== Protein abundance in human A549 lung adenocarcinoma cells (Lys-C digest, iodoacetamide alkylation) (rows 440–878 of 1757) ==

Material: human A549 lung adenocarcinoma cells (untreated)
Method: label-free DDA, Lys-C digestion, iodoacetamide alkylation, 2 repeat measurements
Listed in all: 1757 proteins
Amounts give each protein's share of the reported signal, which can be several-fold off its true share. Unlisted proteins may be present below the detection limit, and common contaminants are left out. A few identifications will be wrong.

SNX5 Sorting nexin-5  0.032%
CHMP4B Charged multivesicular body protein 4b  0.032%
FTSJ3 pre-rRNA 2'-O-ribose RNA methyltransferase FTSJ3  0.032%
PSMA1 Proteasome subunit alpha type-1  0.032%
USO1 General vesicular transport factor p115  0.032%
PSMB1 Proteasome subunit beta type-1  0.032%
ERLIN2 Erlin-2  0.032%
TOP1 DNA topoisomerase 1  0.032%
GOT1 Aspartate aminotransferase, cytoplasmic  0.032%
SFXN1 Sideroflexin-1  0.032%
RPLP0P6/RPLP0 Putative ribosomal protein uL10-like  0.032%
CLIC1 Chloride intracellular channel protein 1  0.032%
PGAM1 Phosphoglycerate mutase 1  0.032%
GOLGB1 Golgin subfamily B member 1  0.031%
RANGAP1 Ran GTPase-activating protein 1  0.031%
HADHB Trifunctional enzyme subunit beta, mitochondrial  0.031%
RPS23 Small ribosomal subunit protein uS12  0.031%, seen in 1 of 2
CAND1 Cullin-associated NEDD8-dissociated protein 1  0.031%
HP1BP3 Heterochromatin protein 1-binding protein 3  0.031%
NAT10 RNA cytidine acetyltransferase  0.031%
ANP32A Acidic leucine-rich nuclear phosphoprotein 32 family member A  0.031%, seen in 1 of 2
ALDH3A1 Aldehyde dehydrogenase, dimeric NADP-preferring  0.031%
EIF2S2 Eukaryotic translation initiation factor 2 subunit 2  0.031%
MYO18A Unconventional myosin-XVIIIa  0.031%
TMX1 Thioredoxin-related transmembrane protein 1  0.031%
JUP Junction plakoglobin  0.03%
ARPC1B Actin-related protein 2/3 complex subunit 1B  0.03%
EIF4B Eukaryotic translation initiation factor 4B  0.03%
PSMD11 26S proteasome non-ATPase regulatory subunit 11  0.03%
FKBP1A Peptidyl-prolyl cis-trans isomerase FKBP1A  0.03%
PICALM Phosphatidylinositol-binding clathrin assembly protein  0.029%
RPL31 Large ribosomal subunit protein eL31  0.029%
MRPL1 Large ribosomal subunit protein uL1m  0.029%
NAP1L1 Nucleosome assembly protein 1-like 1  0.029%
NOP56 Nucleolar protein 56  0.029%
PSMC6 26S proteasome regulatory subunit 10B  0.029%
CD44 CD44 antigen  0.029%
DDX24 ATP-dependent RNA helicase DDX24  0.029%
SRSF1 Serine/arginine-rich splicing factor 1  0.028%
LRRFIP1 Leucine-rich repeat flightless-interacting protein 1  0.028%
PSMD1 26S proteasome non-ATPase regulatory subunit 1  0.028%
PRPF19 Pre-mRNA-processing factor 19  0.028%
RPL11 Large ribosomal subunit protein uL5  0.028%
NDUFA8 NADH dehydrogenase [ubiquinone] 1 alpha subcomplex subunit 8  0.028%
YLPM1 YLP motif-containing protein 1  0.028%
IDH2 Isocitrate dehydrogenase [NADP], mitochondrial  0.028%
RBBP7 Histone-binding protein RBBP7  0.028%
U2SURP U2 snRNP-associated SURP motif-containing protein  0.028%
HMGN2 Non-histone chromosomal protein HMG-17  0.028%
MAGED2 Melanoma-associated antigen D2  0.028%
RCC1 Regulator of chromosome condensation  0.027%
RACK1 Small ribosomal subunit protein RACK1  0.027%
COPZ1 Coatomer subunit zeta-1  0.027%
MISP Mitotic interactor and substrate of PLK1  0.027%
AGFG1 Arf-GAP domain and FG repeat-containing protein 1  0.027%
IPO9 Importin-9  0.027%
SCAMP1 Secretory carrier-associated membrane protein 1  0.027%
SSRP1 FACT complex subunit SSRP1  0.026%
PARK7 Parkinson disease protein 7  0.026%
MYH10 Myosin-10  0.026%
FUBP1 Far upstream element-binding protein 1  0.026%
HMGN1 Non-histone chromosomal protein HMG-14  0.026%
PON2 Serum paraoxonase/arylesterase 2  0.026%
ARCN1 Coatomer subunit delta  0.026%
HINT1 Adenosine 5'-monophosphoramidase HINT1  0.026%
PYGB Glycogen phosphorylase, brain form  0.026%
NUP214 Nuclear pore complex protein Nup214  0.026%
RPLP2 Large ribosomal subunit protein P2  0.026%
PSMA6 Proteasome subunit alpha type-6  0.026%
COPB2 Coatomer subunit beta'  0.025%
TOP2A DNA topoisomerase 2-alpha  0.025%
SMC1A Structural maintenance of chromosomes protein 1A  0.025%
RPL24 Large ribosomal subunit protein eL24  0.025%
RAD50 DNA repair protein RAD50  0.025%
CLPX ATP-dependent clpX-like chaperone, mitochondrial  0.025%
PSME1 Proteasome activator complex subunit 1  0.025%
CTSD Cathepsin D  0.025%
LETM1 Mitochondrial proton/calcium exchanger protein  0.025%
SOD2 Superoxide dismutase [Mn], mitochondrial  0.025%
CNTN1 Contactin-1  0.024%
EEF1B2 Elongation factor 1-beta  0.024%, seen in 1 of 2
ACADM Medium-chain specific acyl-CoA dehydrogenase, mitochondrial  0.024%
WASHC2C WASH complex subunit 2C  0.024%
ALDH18A1 Delta-1-pyrroline-5-carboxylate synthase  0.024%
SCAMP3 Secretory carrier-associated membrane protein 3  0.024%
NUCB2 Nucleobindin-2  0.024%
DHX15 ATP-dependent RNA helicase DHX15  0.024%
ABCF1 ATP-binding cassette sub-family F member 1  0.024%
SKP1 S-phase kinase-associated protein 1  0.024%
GTF2I General transcription factor II-I  0.024%
CBR1 Carbonyl reductase [NADPH] 1  0.024%
API5 Apoptosis inhibitor 5  0.024%
SEPTIN7 Septin-7  0.024%
AARS1 Alanine--tRNA ligase, cytoplasmic  0.024%
LMO7 LIM domain only protein 7  0.024%
PDXK Pyridoxal kinase  0.023%, seen in 1 of 2
SPAG9 C-Jun-amino-terminal kinase-interacting protein 4  0.023%
GLO1 Lactoylglutathione lyase  0.023%
ZC3HAV1 Zinc finger CCCH-type antiviral protein 1  0.023%
RRP9 U3 small nucleolar RNA-interacting protein 2  0.023%, seen in 1 of 2
ERLIN1 Erlin-1  0.023%
LAMP1 Lysosome-associated membrane glycoprotein 1  0.023%
NUDC Nuclear migration protein nudC  0.023%
GOLGA4 Golgin subfamily A member 4  0.023%
AGPS Alkyldihydroxyacetonephosphate synthase, peroxisomal  0.023%
CSRP1 Cysteine and glycine-rich protein 1  0.023%, seen in 1 of 2
CLTC Clathrin heavy chain 1  0.023%
QARS1 Glutamine--tRNA ligase  0.023%
IGF2BP3 Insulin-like growth factor 2 mRNA-binding protein 3  0.023%
ATP5F1C ATP synthase F(1) complex subunit gamma, mitochondrial  0.023%, seen in 1 of 2
ANXA3 Annexin A3  0.023%
ACO2 Aconitate hydratase, mitochondrial  0.023%
NPLOC4 Nuclear protein localization protein 4 homolog  0.023%
CAVIN2 Caveolae-associated protein 2  0.023%
EDF1 Endothelial differentiation-related factor 1  0.022%
RIF1 Telomere-associated protein RIF1  0.022%
MBNL1 Muscleblind-like protein 1  0.022%
NUP153 Nuclear pore complex protein Nup153  0.022%
CACYBP Calcyclin-binding protein  0.022%
LAP3 Cytosol aminopeptidase  0.022%
YARS1 Tyrosine--tRNA ligase, cytoplasmic  0.022%
MANF Mesencephalic astrocyte-derived neurotrophic factor  0.022%
TXN2 Thioredoxin, mitochondrial  0.022%
MTPN Myotrophin  0.022%
SYNE2 Nesprin-2  0.022%
RPL10/RPL10L Large ribosomal subunit protein uL16  0.022%
EIF3C/EIF3CL Eukaryotic translation initiation factor 3 subunit C  0.022%
NDUFS3 NADH dehydrogenase [ubiquinone] iron-sulfur protein 3, mitochondrial  0.022%
PSME3 Proteasome activator complex subunit 3  0.022%
DDX39A ATP-dependent RNA helicase DDX39A  0.022%
CAPRIN1 Caprin-1  0.022%
NACA Nascent polypeptide-associated complex subunit alpha, muscle-specific form  0.022%
PSMD3 26S proteasome non-ATPase regulatory subunit 3  0.021%
CAT Catalase  0.021%
PRDX6 Peroxiredoxin-6  0.021%
MTHFD2 Bifunctional methylenetetrahydrofolate dehydrogenase/cyclohydrolase, mitochondrial  0.021%
SLC25A6 ADP/ATP translocase 3  0.021%
PPIF Peptidyl-prolyl cis-trans isomerase F, mitochondrial  0.021%
EIF3J Eukaryotic translation initiation factor 3 subunit J  0.021%
PHGDH D-3-phosphoglycerate dehydrogenase  0.021%
FAM107B Protein FAM107B  0.021%
COPG1 Coatomer subunit gamma-1  0.021%
GTPBP4 GTP-binding protein 4  0.021%
CBX5 Chromobox protein homolog 5  0.021%
PTGR1 Prostaglandin reductase 1  0.021%
CTNNB1 Catenin beta-1  0.021%
IMUP Immortalization up-regulated protein  0.021%
MYO1C Unconventional myosin-Ic  0.02%
SMAP Small acidic protein  0.02%
CEBPZ CCAAT/enhancer-binding protein zeta  0.02%
RBM25 RNA-binding protein 25  0.02%
SMC2 Structural maintenance of chromosomes protein 2  0.02%
MIA3 Transport and Golgi organization protein 1 homolog  0.02%
PDHB Pyruvate dehydrogenase E1 component subunit beta, mitochondrial  0.02%
GSTO1 Glutathione S-transferase omega-1  0.02%
SRP72 Signal recognition particle subunit SRP72  0.02%
GET3 ATPase GET3  0.02%
DKC1 H/ACA ribonucleoprotein complex subunit DKC1  0.02%
SF3B4 Splicing factor 3B subunit 4  0.02%
GSPT1 Eukaryotic peptide chain release factor GTP-binding subunit ERF3A  0.02%
PRRC2C Protein PRRC2C  0.02%
SYMPK Symplekin  0.019%
RPL36AL/RPL36A Ribosomal protein eL42-like  0.019%
SHMT2 Serine hydroxymethyltransferase, mitochondrial  0.019%, seen in 1 of 2
NDUFAF2 NADH dehydrogenase [ubiquinone] 1 alpha subcomplex assembly factor 2  0.019%
EGFR Epidermal growth factor receptor  0.019%
HMOX2 Heme oxygenase 2  0.019%
EIF3I Eukaryotic translation initiation factor 3 subunit I  0.019%
NUP50 Nuclear pore complex protein Nup50  0.019%
RPL36 Large ribosomal subunit protein eL36  0.019%
NSUN2 RNA cytosine C(5)-methyltransferase NSUN2  0.019%
DSTN Destrin  0.019%, seen in 1 of 2
NSF Vesicle-fusing ATPase  0.019%
VTA1 Vacuolar protein sorting-associated protein VTA1 homolog  0.019%
H2AX Histone H2AX  0.019%
UFM1 Ubiquitin-fold modifier 1  0.019%
PNN Pinin  0.019%
RPL14 Large ribosomal subunit protein eL14  0.019%, seen in 1 of 2
MACF1 Microtubule-actin cross-linking factor 1, isoforms 1/2/3/4/5  0.019%
PSMD7 26S proteasome non-ATPase regulatory subunit 7  0.019%
RPS27 Small ribosomal subunit protein eS27  0.019%, seen in 1 of 2
EFTUD2 116 kDa U5 small nuclear ribonucleoprotein component  0.018%
PFKP ATP-dependent 6-phosphofructokinase, platelet type  0.018%
TOMM40 Mitochondrial import receptor subunit TOM40 homolog  0.018%
CDV3 Protein CDV3 homolog  0.018%
PDCD11 Protein RRP5 homolog  0.018%
CFL2 Cofilin-2  0.018%, seen in 1 of 2
CLIP1 CAP-Gly domain-containing linker protein 1  0.018%
LAMB1 Laminin subunit beta-1  0.018%
DCTN2 Dynactin subunit 2  0.018%
NAXE NAD(P)H-hydrate epimerase  0.018%
SUPT16H FACT complex subunit SPT16  0.018%
HARS1 Histidine--tRNA ligase, cytoplasmic  0.018%
GART Trifunctional purine biosynthetic protein adenosine-3  0.018%
KPNA2 Importin subunit alpha-1  0.018%
SCAF4 SR-related and CTD-associated factor 4  0.018%
SAFB Scaffold attachment factor B1  0.018%
ZC3H15 Zinc finger CCCH domain-containing protein 15  0.018%
GFM1 Elongation factor G, mitochondrial  0.018%
DBN1 Drebrin  0.018%
RBM28 RNA-binding protein 28  0.017%
G3BP1 Ras GTPase-activating protein-binding protein 1  0.017%
ABCC1 Multidrug resistance-associated protein 1  0.017%
COTL1 Coactosin-like protein  0.017%
SFPQ Splicing factor, proline- and glutamine-rich  0.017%, seen in 1 of 2
HSD17B10 3-hydroxyacyl-CoA dehydrogenase type-2  0.017%
HSDL2 Hydroxysteroid dehydrogenase-like protein 2  0.017%
SLTM SAFB-like transcription modulator  0.017%
PSMC5 26S proteasome regulatory subunit 8  0.017%
ZYX Zyxin  0.017%
DECR1 2,4-dienoyl-CoA reductase [(3E)-enoyl-CoA-producing], mitochondrial  0.017%
MYBBP1A Myb-binding protein 1A  0.017%
SNRNP200 U5 small nuclear ribonucleoprotein 200 kDa helicase  0.017%
DHRS7 Dehydrogenase/reductase SDR family member 7  0.017%
SON Protein SON  0.016%
DNAJA2 DnaJ homolog subfamily A member 2  0.016%
CPSF1 Cleavage and polyadenylation specificity factor subunit 1  0.016%
NLN Neurolysin, mitochondrial  0.016%
UGGT1 UDP-glucose:glycoprotein glucosyltransferase 1  0.016%
SNRPD2 Small nuclear ribonucleoprotein Sm D2  0.016%, seen in 1 of 2
PITRM1 Presequence protease, mitochondrial  0.016%
FKBP3 Peptidyl-prolyl cis-trans isomerase FKBP3  0.016%
STAT1 Signal transducer and activator of transcription 1-alpha/beta  0.016%
RPL23 Large ribosomal subunit protein uL14  0.016%
HNRNPUL1 Heterogeneous nuclear ribonucleoprotein U-like protein 1  0.016%
UBAP2L Ubiquitin-associated protein 2-like  0.016%
DNAJB11 DnaJ homolog subfamily B member 11  0.016%
NIBAN2 Protein Niban 2  0.016%
MUC5B Mucin-5B  0.016%
ACADVL Very long-chain specific acyl-CoA dehydrogenase, mitochondrial  0.016%
YWHAH 14-3-3 protein eta  0.016%
SRP68 Signal recognition particle subunit SRP68  0.016%
EIF3E Eukaryotic translation initiation factor 3 subunit E  0.015%
RAB14 Ras-related protein Rab-14  0.015%
CCT3 T-complex protein 1 subunit gamma  0.015%
TACC2 Transforming acidic coiled-coil-containing protein 2  0.015%
RPL15 Large ribosomal subunit protein eL15  0.015%
EIF4A1 Eukaryotic initiation factor 4A-I  0.015%
GARS1 Glycine--tRNA ligase  0.015%, seen in 1 of 2
DCTN1 Dynactin subunit 1  0.015%
RCN1 Reticulocalbin-1  0.015%
PSIP1 PC4 and SFRS1-interacting protein  0.015%
SULT1A4/SULT1A3 Sulfotransferase 1A4  0.015%
GMPS GMP synthase [glutamine-hydrolyzing]  0.015%
ACTR2 Actin-related protein 2  0.015%, seen in 1 of 2
POLDIP3 Polymerase delta-interacting protein 3  0.014%
DEK Protein DEK  0.014%
SPR Sepiapterin reductase  0.014%
HNRNPH1 Heterogeneous nuclear ribonucleoprotein H  0.014%, seen in 1 of 2
HMGB3 High mobility group protein B3  0.014%, seen in 1 of 2
ALDH1B1 Aldehyde dehydrogenase X, mitochondrial  0.014%, seen in 1 of 2
NUP98 Nuclear pore complex protein Nup98-Nup96  0.014%
RUVBL2 RuvB-like 2  0.014%
RSL24D1 Probable ribosome biogenesis protein RLP24  0.014%
VASP Vasodilator-stimulated phosphoprotein  0.014%, seen in 1 of 2
RPS27L Ribosomal protein eS27-like  0.014%, seen in 1 of 2
LAMTOR3 Ragulator complex protein LAMTOR3  0.014%
U2AF1/U2AF1L4 Splicing factor U2AF 35 kDa subunit  0.014%, seen in 1 of 2
ATP6V1G1 V-type proton ATPase subunit G 1  0.014%
AIFM1 Apoptosis-inducing factor 1, mitochondrial  0.014%
CTNND1 Catenin delta-1  0.014%
EEA1 Early endosome antigen 1  0.014%
LUC7L2 Putative RNA-binding protein Luc7-like 2  0.014%
ZFR Zinc finger RNA-binding protein  0.014%
RPS19 Small ribosomal subunit protein eS19  0.014%, seen in 1 of 2
MRPL9 Large ribosomal subunit protein bL9m  0.014%
CLINT1 Clathrin interactor 1  0.014%
NDUFA7 NADH dehydrogenase [ubiquinone] 1 alpha subcomplex subunit 7  0.013%
EIF4G1 Eukaryotic translation initiation factor 4 gamma 1  0.013%
RHOG Rho-related GTP-binding protein RhoG  0.013%
ZC3H14 Zinc finger CCCH domain-containing protein 14  0.013%
ACBD3 Golgi resident protein GCP60  0.013%
SLC16A1 Monocarboxylate transporter 1  0.013%
THRAP3 Thyroid hormone receptor-associated protein 3  0.013%
VCL Vinculin  0.013%
MTREX Exosome RNA helicase MTR4  0.013%
MIA2 Melanoma inhibitory activity protein 2  0.013%
RRP12 RRP12-like protein  0.013%
ANXA11 Annexin A11  0.013%
RPS13 Small ribosomal subunit protein uS15  0.013%, seen in 1 of 2
NIFK MKI67 FHA domain-interacting nucleolar phosphoprotein  0.013%
LTA4H Leukotriene A-4 hydrolase  0.013%
RPRD1B Regulation of nuclear pre-mRNA domain-containing protein 1B  0.013%
CNPY3 Protein canopy homolog 3  0.013%
TXNDC12 Thioredoxin domain-containing protein 12  0.013%
SEC61B Protein transport protein Sec61 subunit beta  0.013%, seen in 1 of 2
SART3 Spliceosome associated factor 3, U4/U6 recycling protein  0.013%
KRAS GTPase KRas  0.013%
DNTTIP2 Deoxynucleotidyltransferase terminal-interacting protein 2  0.013%
EIF3H Eukaryotic translation initiation factor 3 subunit H  0.013%
MTUS1 Microtubule-associated tumor suppressor 1  0.013%
EIF2A Eukaryotic translation initiation factor 2A  0.012%
RTN4 Reticulon-4  0.012%, seen in 1 of 2
PDLIM5 PDZ and LIM domain protein 5  0.012%
DLG5 Disks large homolog 5  0.012%, seen in 1 of 2
PRPS1/PRPS1L1 Ribose-phosphate pyrophosphokinase 1  0.012%
PAK2 Serine/threonine-protein kinase PAK 2  0.012%
CAPZA2 F-actin-capping protein subunit alpha-2  0.012%
RPL7 Large ribosomal subunit protein uL30  0.012%, seen in 1 of 2
RTCB RNA-splicing ligase RtcB homolog  0.012%, seen in 1 of 2
SYAP1 Synapse-associated protein 1  0.012%
SERPINB1 Leukocyte elastase inhibitor  0.012%
EEF1G Elongation factor 1-gamma  0.012%
SFN 14-3-3 protein sigma  0.012%
PSMC2 26S proteasome regulatory subunit 7  0.012%, seen in 1 of 2
EXOSC10 Exosome complex component 10  0.012%
COA3 Cytochrome c oxidase assembly factor 3 homolog, mitochondrial  0.012%, seen in 1 of 2
WDR43 WD repeat-containing protein 43  0.012%, seen in 1 of 2
TACO1 Translational activator of cytochrome c oxidase 1  0.012%
DDX42 ATP-dependent RNA helicase DDX42  0.012%
DDX27 Probable ATP-dependent RNA helicase DDX27  0.012%, seen in 1 of 2
AFDN Afadin  0.012%
AIP AH receptor-interacting protein  0.012%, seen in 1 of 2
DDB1 DNA damage-binding protein 1  0.012%
SNRPA1 U2 small nuclear ribonucleoprotein A'  0.012%
GSS Glutathione synthetase  0.012%
CDH1 Cadherin-1  0.012%, seen in 1 of 2
FIP1L1 Pre-mRNA 3'-end-processing factor FIP1  0.012%
CNDP2 Cytosolic non-specific dipeptidase  0.012%
MRPL53 Large ribosomal subunit protein mL53  0.012%, seen in 1 of 2
EIF4H Eukaryotic translation initiation factor 4H  0.012%, seen in 1 of 2
MCM4 DNA replication licensing factor MCM4  0.012%
ANXA13 Annexin A13  0.012%, seen in 1 of 2
CMPK1 UMP-CMP kinase  0.011%
TPD52L2 Tumor protein D54  0.011%
GNAI1 Guanine nucleotide-binding protein G(i) subunit alpha-1  0.011%
AK3 GTP:AMP phosphotransferase AK3, mitochondrial  0.011%, seen in 1 of 2
ROCK2 Rho-associated protein kinase 2  0.011%
NUCKS1 Nuclear ubiquitous casein and cyclin-dependent kinase substrate 1  0.011%, seen in 1 of 2
SPATS2L SPATS2-like protein  0.011%
UBE2I SUMO-conjugating enzyme UBC9  0.011%, seen in 1 of 2
POLA2 DNA polymerase alpha subunit B  0.011%
PSAP Prosaposin  0.011%
HNRNPUL2 Heterogeneous nuclear ribonucleoprotein U-like protein 2  0.011%
NR3C1 Glucocorticoid receptor  0.011%
ATAD3A/ATAD3B ATPase family AAA domain-containing protein 3A  0.011%
EHBP1 EH domain-binding protein 1  0.011%
TACC1 Transforming acidic coiled-coil-containing protein 1  0.011%
MRPL40 Large ribosomal subunit protein mL40  0.011%
ATP6V1B2 V-type proton ATPase subunit B, brain isoform  0.011%
RBM14 RNA-binding protein 14  0.011%, seen in 1 of 2
ESYT2 Extended synaptotagmin-2  0.011%
PDHX Pyruvate dehydrogenase protein X component, mitochondrial  0.011%
TIAL1 Nucleolysin TIAR  0.011%
PSMD2 26S proteasome non-ATPase regulatory subunit 2  0.011%
RPS14 Small ribosomal subunit protein uS11  0.01%, seen in 1 of 2
ZNF638 Zinc finger protein 638  0.01%
ARL8B/ARL8A ADP-ribosylation factor-like protein 8B  0.01%
PRRC1 Protein PRRC1  0.01%
ATP1B1 Sodium/potassium-transporting ATPase subunit beta-1  0.01%
ABCC2 ATP-binding cassette sub-family C member 2  0.01%
IDE Insulin-degrading enzyme  0.01%
ENOPH1 Enolase-phosphatase E1  0.01%
EML4 Echinoderm microtubule-associated protein-like 4  0.01%
RPL35 Large ribosomal subunit protein uL29  0.01%, seen in 1 of 2
GSN Gelsolin  0.01%
NDUFB10 NADH dehydrogenase [ubiquinone] 1 beta subcomplex subunit 10  0.01%
PSMD4/PIPSL 26S proteasome non-ATPase regulatory subunit 4  0.01%, seen in 1 of 2
COX4I1 Cytochrome c oxidase subunit 4 isoform 1, mitochondrial  0.01%, seen in 1 of 2
EIF3M Eukaryotic translation initiation factor 3 subunit M  0.01%, seen in 1 of 2
MCCC2 Methylcrotonoyl-CoA carboxylase beta chain, mitochondrial  0.0099%
CKAP5 Cytoskeleton-associated protein 5  0.0099%
MACROH2A2 Core histone macro-H2A.2  0.0098%
DDX46 Probable ATP-dependent RNA helicase DDX46  0.0098%, seen in 1 of 2
MRPL12 Large ribosomal subunit protein bL12m  0.0098%
MAK16 Protein MAK16 homolog  0.0098%
MESD LRP chaperone MESD  0.0098%, seen in 1 of 2
HUWE1 E3 ubiquitin-protein ligase HUWE1  0.0097%
OS9 Protein OS-9  0.0097%
CAV1/CAV3 Caveolin-1  0.0097%, seen in 1 of 2
RAB21 Ras-related protein Rab-21  0.0096%
THNSL1 Threonine synthase-like 1  0.0096%
TOR1AIP2 Torsin-1A-interacting protein 2  0.0095%
TRIM25 E3 ubiquitin/ISG15 ligase TRIM25  0.0095%
PSMA5 Proteasome subunit alpha type-5  0.0094%, seen in 1 of 2
SERF2 Small EDRK-rich factor 2  0.0094%
CARHSP1 Calcium-regulated heat-stable protein 1  0.0093%, seen in 1 of 2
PPP1CC Serine/threonine-protein phosphatase PP1-gamma catalytic subunit  0.0093%, seen in 1 of 2
PHPT1 14 kDa phosphohistidine phosphatase  0.0093%, seen in 1 of 2
PLS3 Plastin-3  0.0093%
PHF5A PHD finger-like domain-containing protein 5A  0.0093%
HMGN4 High mobility group nucleosome-binding domain-containing protein 4  0.0093%
KIF23 Kinesin-like protein KIF23  0.0092%
GRPEL1 GrpE protein homolog 1, mitochondrial  0.0092%
DYNC1LI1 Cytoplasmic dynein 1 light intermediate chain 1  0.0091%
HMOX1 Heme oxygenase 1  0.0091%
BCL2L13 Bcl-2-like protein 13  0.0091%
MTHFD1L Monofunctional C1-tetrahydrofolate synthase, mitochondrial  0.0091%
PIR Pirin  0.009%
LMAN1 Protein ERGIC-53  0.009%
NBN Nibrin  0.0089%
NOC3L Nucleolar complex protein 3 homolog  0.0088%, seen in 1 of 2
ADAR Double-stranded RNA-specific adenosine deaminase  0.0088%
VAMP3/VAMP2 Vesicle-associated membrane protein 3  0.0088%, seen in 1 of 2
SMC3 Structural maintenance of chromosomes protein 3  0.0088%
GRHPR Glyoxylate reductase/hydroxypyruvate reductase  0.0087%
PPM1G Protein phosphatase 1G  0.0087%
SDCBP Syntenin-1  0.0087%
EIF2S3 Eukaryotic translation initiation factor 2 subunit 3  0.0087%
ZNF207 BUB3-interacting and GLEBS motif-containing protein ZNF207  0.0086%, seen in 1 of 2
PSMD12 26S proteasome non-ATPase regulatory subunit 12  0.0085%
CHMP2A Charged multivesicular body protein 2a  0.0085%, seen in 1 of 2
FDXR NADPH:adrenodoxin oxidoreductase, mitochondrial  0.0085%, seen in 1 of 2
DYNLRB1 Dynein light chain roadblock-type 1  0.0085%, seen in 1 of 2
TBL1XR1 F-box-like/WD repeat-containing protein TBL1XR1  0.0085%
LIMCH1 LIM and calponin homology domains-containing protein 1  0.0084%
AIMP1 Aminoacyl tRNA synthase complex-interacting multifunctional protein 1  0.0084%, seen in 1 of 2
BAG2 BAG family molecular chaperone regulator 2  0.0084%, seen in 1 of 2
BUB3 Mitotic checkpoint protein BUB3  0.0084%, seen in 1 of 2
ETF1 Eukaryotic peptide chain release factor subunit 1  0.0084%
SRRT Serrate RNA effector molecule homolog  0.0083%
SLC4A1AP Kanadaptin  0.0083%
ME1 NADP-dependent malic enzyme  0.0083%
UBE2M NEDD8-conjugating enzyme Ubc12  0.0083%
SRPRB Signal recognition particle receptor subunit beta  0.0083%, seen in 1 of 2
FLOT2 Flotillin-2  0.0083%
ESYT1 Extended synaptotagmin-1  0.0083%, seen in 1 of 2
UBE2L3 Ubiquitin-conjugating enzyme E2 L3  0.0081%, seen in 1 of 2
MTCH2 Mitochondrial carrier homolog 2  0.0081%
NAA50 N-alpha-acetyltransferase 50  0.0081%
NOP16 Nucleolar protein 16  0.0081%, seen in 1 of 2
NAA10 N-alpha-acetyltransferase 10  0.008%, seen in 1 of 2
SDF4 45 kDa calcium-binding protein  0.008%
TPX2 Targeting protein for Xklp2  0.008%
GSTK1 Glutathione S-transferase kappa 1  0.0079%, seen in 1 of 2
IPO5 Importin-5  0.0079%
NHERF1 Na(+)/H(+) exchange regulatory cofactor NHE-RF1  0.0079%, seen in 1 of 2
RBM17 Splicing factor 45  0.0079%
PFDN2 Prefoldin subunit 2  0.0079%, seen in 1 of 2
DARS1 Aspartate--tRNA ligase, cytoplasmic  0.0078%
ACLY ATP-citrate synthase  0.0078%, seen in 1 of 2
DDX6 Probable ATP-dependent RNA helicase DDX6  0.0078%, seen in 1 of 2
COPB1 Coatomer subunit beta  0.0078%, seen in 1 of 2
SDHA Succinate dehydrogenase [ubiquinone] flavoprotein subunit, mitochondrial  0.0077%
SLC25A4 ADP/ATP translocase 1  0.0076%, seen in 1 of 2
AK2 Adenylate kinase 2, mitochondrial  0.0076%, seen in 1 of 2
SARS1 Serine--tRNA ligase, cytoplasmic  0.0075%
MPST 3-mercaptopyruvate sulfurtransferase  0.0075%, seen in 1 of 2
RBM34 RNA-binding protein 34  0.0075%